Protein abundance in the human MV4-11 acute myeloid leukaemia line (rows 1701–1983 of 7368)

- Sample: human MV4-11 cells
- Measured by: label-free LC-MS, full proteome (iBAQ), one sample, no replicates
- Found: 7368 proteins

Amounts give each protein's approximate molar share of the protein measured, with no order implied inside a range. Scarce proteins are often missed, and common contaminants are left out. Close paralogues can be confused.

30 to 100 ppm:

| gene | name |
| --- | --- |
| AAMP | Angio-associated migratory cell protein |
| ACAP1 | Arf-GAP with coiled-coil, ANK repeat and PH domain-containing protein 1 |
| ACSL3 | Fatty acid CoA ligase Acsl3 |
| ACY1 | Aminoacylase-1 |
| ADAR | Double-stranded RNA-specific adenosine deaminase |
| ADD2 | Beta-adducin |
| ADISSP | Adipose-secreted signaling protein |
| AGO2 | Protein argonaute-2 |
| AHCYL1 | S-adenosylhomocysteine hydrolase-like protein 1 |
| ALAD | Delta-aminolevulinic acid dehydratase |
| ALDH6A1 | Methylmalonate-semialdehyde/malonate-semialdehyde dehydrogenase [acylating], mitochondrial |
| ANXA1 | Annexin A1 |
| AP1S2 | AP-1 complex subunit sigma-2 |
| APOO | MICOS complex subunit MIC26 |
| ARF6 | ADP-ribosylation factor 6 |
| ARHGAP17 | Rho GTPase-activating protein 17 |
| ARHGEF6 | Rho guanine nucleotide exchange factor 6 |
| ARID1A | AT-rich interactive domain-containing protein 1A |
| ARL2 | ADP-ribosylation factor-like protein 2 |
| ARMC6 | Armadillo repeat-containing protein 6 |
| ASMTL | Probable bifunctional dTTP/UTP pyrophosphatase/methyltransferase protein |
| ATL3 | Atlastin-3 |
| ATP13A1 | Endoplasmic reticulum transmembrane helix translocase |
| ATP6AP2 | Renin receptor |
| ATP6V1C1 | V-type proton ATPase subunit C 1 |
| ATP6V1G1 | V-type proton ATPase subunit G 1 |
| ATP6V1H | V-type proton ATPase subunit H |
| BABAM1 | BRISC and BRCA1-A complex member 1 |
| BABAM2 | BRISC and BRCA1-A complex member 2 |
| BCKDHA | 2-oxoisovalerate dehydrogenase subunit alpha, mitochondrial |
| BCL2 | Apoptosis regulator Bcl-2 |
| BCS1L | Mitochondrial chaperone BCS1 |
| BDH1 | D-beta-hydroxybutyrate dehydrogenase, mitochondrial |
| BLVRA | Biliverdin reductase A |
| BRI3BP | BRI3-binding protein |
| CAMK2D | Calcium/calmodulin-dependent protein kinase type II subunit delta |
| CAMK2G | Calcium/calmodulin-dependent protein kinase type II subunit gamma |
| CASP3 | Caspase-3 |
| CBR4 | 3-oxoacyl-[acyl-carrier-protein] reductase |
| CCDC22 | Coiled-coil domain-containing protein 22 |
| CCDC43 | Coiled-coil domain-containing protein 43 |
| CD1C | T-cell surface glycoprotein CD1c |
| CD74 | HLA class II histocompatibility antigen gamma chain |
| CDC5L | Cell division cycle 5-like protein |
| CDK11B | Cyclin-dependent kinase 11B |
| CDK12 | Cyclin-dependent kinase 12 |
| CDK5 | Cyclin-dependent kinase 5 |
| CDK9 | Cyclin-dependent kinase 9 |
| CES1 | Liver carboxylesterase 1 |
| CHERP | Calcium homeostasis endoplasmic reticulum protein |
| CLPB | Mitochondrial disaggregase |
| CNOT1 | CCR4-NOT transcription complex subunit 1 |
| CNOT2 | CCR4-NOT transcription complex subunit 2 |
| CNOT7 | CCR4-NOT transcription complex subunit 7 |
| COX7A2L | Cytochrome c oxidase subunit 7A2-like, mitochondrial |
| CPSF3 | Cleavage and polyadenylation specificity factor subunit 3 |
| CRKL | Crk-like protein |
| CRYZ | Quinone oxidoreductase |
| CSTF3 | Cleavage stimulation factor subunit 3 |
| CTSG | Cathepsin G |
| CUL3 | Cullin-3 |
| CYB5R1 | NADH-cytochrome b5 reductase 1 |
| CYFIP1 | Cytoplasmic FMR1-interacting protein 1 |
| DBN1 | Drebrin |
| DDI2 | Protein DDI1 homolog 2 |
| DEF6 | Differentially expressed in FDCP 6 homolog |
| DENND10 | DENN domain-containing protein 10 |
| DHCR7 | 7-dehydrocholesterol reductase |
| DMAC2L | ATP synthase subunit s, mitochondrial |
| DNAAF10 | Dynein axonemal assembly factor 10 |
| DNAJB11 | DnaJ homolog subfamily B member 11 |
| DNAJC9 | DnaJ homolog subfamily C member 9 |
| DPP9 | Dipeptidyl peptidase 9 |
| DR1 | Protein Dr1 |
| ECPAS | Proteasome adapter and scaffold protein ECM29 |
| EDC4 | Enhancer of mRNA-decapping protein 4 |
| EIF2B5 | Translation initiation factor eIF2B subunit epsilon |
| ELMOD2 | ELMO domain-containing protein 2 |
| EMC3 | ER membrane protein complex subunit 3 |
| ENO2 | Gamma-enolase |
| EPN1 | Epsin-1 |
| EXOSC9 | Exosome complex component RRP45 |
| FAF1 | FAS-associated factor 1 |
| FAM107B | Protein FAM107B |
| FARSA | Phenylalanine--tRNA ligase alpha subunit |
| FBL | rRNA 2'-O-methyltransferase fibrillarin |
| FBP1 | Fructose-1,6-bisphosphatase 1 |
| FHIP2A | FHF complex subunit HOOK interacting protein 2A |
| FLYWCH2 | FLYWCH family member 2 |
| FMNL1 | Formin-like protein 1 |
| FN3KRP | Ketosamine-3-kinase |
| FNTA | Protein farnesyltransferase/geranylgeranyltransferase type-1 subunit alpha |
| FUNDC2 | FUN14 domain-containing protein 2 |
| GAR1 | H/ACA ribonucleoprotein complex subunit 1 |
| GCN1 | Stalled ribosome sensor GCN1 |
| GFPT1 | Glutamine--fructose-6-phosphate aminotransferase [isomerizing] 1 |
| GLRX5 | Glutaredoxin-related protein 5, mitochondrial |
| GNAS | Guanine nucleotide-binding protein G(s) subunit alpha isoforms short |
| GORASP2 | Golgi reassembly-stacking protein 2 |
| GOSR1 | Golgi SNAP receptor complex member 1 |
| GPALPP1 | GPALPP motifs-containing protein 1 |
| GPT2 | Alanine aminotransferase 2 |
| GTF2A2 | Transcription initiation factor IIA subunit 2 |
| GUSB | Beta-glucuronidase |
| HAGH | Hydroxyacylglutathione hydrolase, mitochondrial |
| HIBCH | 3-hydroxyisobutyryl-CoA hydrolase, mitochondrial |
| HIKESHI | Protein Hikeshi |
| HMOX2 | Heme oxygenase 2 |
| HNRNPLL | Heterogeneous nuclear ribonucleoprotein L-like |
| IDE | Insulin-degrading enzyme |
| IDH3B | Isocitrate dehydrogenase [NAD] subunit beta, mitochondrial |
| IFI16 | Gamma-interferon-inducible protein 16 |
| IFT27 | Intraflagellar transport protein 27 homolog |
| ILK | Scaffold protein ILK |
| IQGAP2 | Ras GTPase-activating-like protein IQGAP2 |
| IRGQ | Immunity-related GTPase family Q protein |
| ITGA4 | Integrin alpha-4 |
| JPT2 | Jupiter microtubule associated homolog 2 |
| KBTBD11 | Kelch repeat and BTB domain-containing protein 11 |
| KLC1 | Kinesin light chain 1 |
| KPNA3 | Importin subunit alpha-4 |
| KYAT3 | Kynurenine--oxoglutarate transaminase 3 |
| LAMTOR2 | Ragulator complex protein LAMTOR2 |
| LAT2 | Linker for activation of T-cells family member 2 |
| LIG3 | DNA ligase 3 |
| LLPH | Protein LLP homolog |
| LPCAT3 | Lysophospholipid acyltransferase 5 |
| LST1 | Leukocyte-specific transcript 1 protein |
| LUC7L2 | Putative RNA-binding protein Luc7-like 2 |
| MAD1L1 | Mitotic spindle assembly checkpoint protein MAD1 |
| MAD2L1 | Mitotic spindle assembly checkpoint protein MAD2A |
| MAPK3 | Mitogen-activated protein kinase 3 |
| MCMBP | Mini-chromosome maintenance complex-binding protein |
| MED22 | Mediator of RNA polymerase II transcription subunit 22 |
| MEF2D | Myocyte-specific enhancer factor 2D |
| MFSD10 | Major facilitator superfamily domain-containing protein 10 |
| MICAL1 | [F-actin]-monooxygenase MICAL1 |
| MICOS13 | MICOS complex subunit MIC13 |
| MIX23 | Protein MIX23 |
| MMAB | Corrinoid adenosyltransferase MMAB |
| MOGS | Mannosyl-oligosaccharide glucosidase |
| MPG | DNA-3-methyladenine glycosylase |
| MRE11 | Double-strand break repair protein MRE11 |
| MRPL13 | Large ribosomal subunit protein uL13m |
| MRPL3 | Large ribosomal subunit protein uL3m |
| MRPL39 | Large ribosomal subunit protein mL39 |
| MRPL4 | Large ribosomal subunit protein uL4m |
| MRPL46 | Large ribosomal subunit protein mL46 |
| MRPL48 | Large ribosomal subunit protein mL48 |
| MRPL50 | Large ribosomal subunit protein mL50 |
| MRPL58 | Large ribosomal subunit protein mL62 |
| MRPS12 | Small ribosomal subunit protein uS12m |
| MRPS26 | Small ribosomal subunit protein mS26 |
| MRPS27 | Small ribosomal subunit protein mS27 |
| MRPS31 | Small ribosomal subunit protein mS31 |
| MTHFD1L | Monofunctional C1-tetrahydrofolate synthase, mitochondrial |
| MTHFD2 | Bifunctional methylenetetrahydrofolate dehydrogenase/cyclohydrolase, mitochondrial |
| MYG1 | MYG1 exonuclease |
| MYO1G | Unconventional myosin-Ig |
| NAGA | Alpha-N-acetylgalactosaminidase |
| NCAPH | Condensin complex subunit 2 |
| NCBP1 | Nuclear cap-binding protein subunit 1 |
| NCSTN | Nicastrin |
| NDUFB8 | NADH dehydrogenase [ubiquinone] 1 beta subcomplex subunit 8, mitochondrial |
| NDUFS3 | NADH dehydrogenase [ubiquinone] iron-sulfur protein 3, mitochondrial |
| NDUFV3 | NADH dehydrogenase [ubiquinone] flavoprotein 3, mitochondrial |
| NHLRC2 | NHL repeat-containing protein 2 |
| NIPSNAP2 | Protein NipSnap homolog 2 |
| NME3 | Nucleoside diphosphate kinase 3 |
| NPM3 | Nucleoplasmin-3 |
| NUFIP2 | FMR1-interacting protein NUFIP2 |
| NUP153 | Nuclear pore complex protein Nup153 |
| NUP214 | Nuclear pore complex protein Nup214 |
| NUP35 | Nucleoporin NUP35 |
| OSTF1 | Osteoclast-stimulating factor 1 |
| PAAF1 | Proteasomal ATPase-associated factor 1 |
| PAPOLA | Poly(A) polymerase alpha |
| PCBD1 | Pterin-4-alpha-carbinolamine dehydratase |
| PCID2 | PCI domain-containing protein 2 |
| PCYOX1 | Prenylcysteine oxidase 1 |
| PCYT2 | Ethanolamine-phosphate cytidylyltransferase |
| PDGFRB | Platelet-derived growth factor receptor beta |
| PITHD1 | PITH domain-containing protein 1 |
| PLAA | Phospholipase A-2-activating protein |
| PLD4 | 5'-3' exonuclease PLD4 |
| PMPCA | Mitochondrial-processing peptidase subunit alpha |
| POLD2 | DNA polymerase delta subunit 2 |
| POLR1C | DNA-directed RNA polymerases I and III subunit RPAC1 |
| POP4 | Ribonuclease P protein subunit p29 |
| PPIL3 | Peptidyl-prolyl cis-trans isomerase-like 3 |
| PPM1A | Protein phosphatase 1A |
| PPM1F | Protein phosphatase 1F |
| PPME1 | Protein phosphatase methylesterase 1 |
| PPP2R5D | Serine/threonine-protein phosphatase 2A 56 kDa regulatory subunit delta isoform |
| PPP4R2 | Serine/threonine-protein phosphatase 4 regulatory subunit 2 |
| PPP6R1 | Serine/threonine-protein phosphatase 6 regulatory subunit 1 |
| PRP4K | Serine/threonine-protein kinase PRP4 homolog |
| PRPF40A | Pre-mRNA-processing factor 40 homolog A |
| PRRC2C | Protein PRRC2C |
| PSAP | Prosaposin |
| PSENEN | Gamma-secretase subunit PEN-2 |
| PSMG3 | Proteasome assembly chaperone 3 |
| PTCD1 | Pentatricopeptide repeat-containing protein 1, mitochondrial |
| PTCD3 | Small ribosomal subunit protein mS39 |
| PTGES2 | Prostaglandin E synthase 2 |
| PTPN7 | Tyrosine-protein phosphatase non-receptor type 7 |
| PTRH2 | Peptidyl-tRNA hydrolase 2, mitochondrial |
| PUS7 | Pseudouridylate synthase 7 homolog |
| PYGB | Glycogen phosphorylase, brain form |
| QRICH1 | Transcriptional regulator QRICH1 |
| RAB18 | Ras-related protein Rab-18 |
| RABGGTA | Geranylgeranyl transferase type-2 subunit alpha |
| RANBP2 | E3 SUMO-protein ligase RanBP2 |
| RASSF2 | Ras association domain-containing protein 2 |
| RBM25 | RNA-binding protein 25 |
| RBM28 | RNA-binding protein 28 |
| RCC1 | Regulator of chromosome condensation |
| RCN1 | Reticulocalbin-1 |
| RCSD1 | CapZ-interacting protein |
| REEP5 | Receptor expression-enhancing protein 5 |
| RFC3 | Replication factor C subunit 3 |
| RHEB | GTP-binding protein Rheb |
| RP2 | Protein XRP2 |
| RPIA | Ribose-5-phosphate isomerase |
| RPP30 | Ribonuclease P protein subunit p30 |
| RPRD1B | Regulation of nuclear pre-mRNA domain-containing protein 1B |
| RPS6KA3 | Ribosomal protein S6 kinase alpha-3 |
| SDR39U1 | Epimerase family protein SDR39U1 |
| SEC23IP | SEC23-interacting protein |
| SELENOF | Selenoprotein F |
| SEPHS2 | Selenide, water dikinase 2 |
| SH3GL1 | Endophilin-A2 |
| SIRPA/SIRPB1 | Tyrosine-protein phosphatase non-receptor type substrate 1 |
| SLC1A3 | Excitatory amino acid transporter 1 |
| SLC7A1 | High affinity cationic amino acid transporter 1 |
| SMARCC1 | SWI/SNF complex subunit SMARCC1 |
| SNAP23 | Synaptosomal-associated protein 23 |
| SNX12 | Sorting nexin-12 |
| SPAG7 | Sperm-associated antigen 7 |
| SRPK1 | SRSF protein kinase 1 |
| STAMBP | STAM-binding protein |
| STING1 | Stimulator of interferon genes protein |
| SYAP1 | Synapse-associated protein 1 |
| SYK | Tyrosine-protein kinase SYK |
| SYMPK | Symplekin |
| TBC1D5 | TBC1 domain family member 5 |
| THEM6 | Protein THEM6 |
| THOC3 | THO complex subunit 3 |
| THUMPD1 | THUMP domain-containing protein 1 |
| TIMM23/TIMM23B | Mitochondrial import inner membrane translocase subunit Tim23 |
| TIPRL | TIP41-like protein |
| TMEM214 | Transmembrane protein 214 |
| TMEM230 | Transmembrane protein 230 |
| TOMM22 | Mitochondrial import receptor subunit TOM22 homolog |
| TOMM34 | Mitochondrial import receptor subunit TOM34 |
| TPP1 | Tripeptidyl-peptidase 1 |
| TRAPPC5 | Trafficking protein particle complex subunit 5 |
| TRMT10C | tRNA methyltransferase 10 homolog C |
| TRMT6 | tRNA (adenine(58)-N(1))-methyltransferase non-catalytic subunit TRM6 |
| TSFM | Elongation factor Ts, mitochondrial |
| TTC4 | Tetratricopeptide repeat protein 4 |
| UBA3 | NEDD8-activating enzyme E1 catalytic subunit |
| UBE2G1 | Ubiquitin-conjugating enzyme E2 G1 |
| UBL4A | Ubiquitin-like protein 4A |
| UBLCP1 | Ubiquitin-like domain-containing CTD phosphatase 1 |
| UBQLN1 | Ubiquilin-1 |
| UCK2 | Uridine-cytidine kinase 2 |
| UPF2 | Regulator of nonsense transcripts 2 |
| UQCC1 | Ubiquinol-cytochrome c reductase complex assembly factor 1 |
| USP10 | Ubiquitin carboxyl-terminal hydrolase 10 |
| USP7 | Ubiquitin carboxyl-terminal hydrolase 7 |
| UTP23 | rRNA-processing protein UTP23 homolog |
| VKORC1L1 | Vitamin K epoxide reductase complex subunit 1-like protein 1 |
| VPS36 | Vacuolar protein-sorting-associated protein 36 |
| VPS4B | Vacuolar protein sorting-associated protein 4B |
| WBP11 | WW domain-binding protein 11 |
| WTAP | Pre-mRNA-splicing regulator WTAP |
| XPNPEP1 | Xaa-Pro aminopeptidase 1 |
| XRCC4 | DNA repair protein XRCC4 |
| YY1 | Transcriptional repressor protein YY1 |
| ZC3H6 | Zinc finger CCCH domain-containing protein 6 |
| ZFR | Zinc finger RNA-binding protein |
| ZMPSTE24 | CAAX prenyl protease 1 homolog |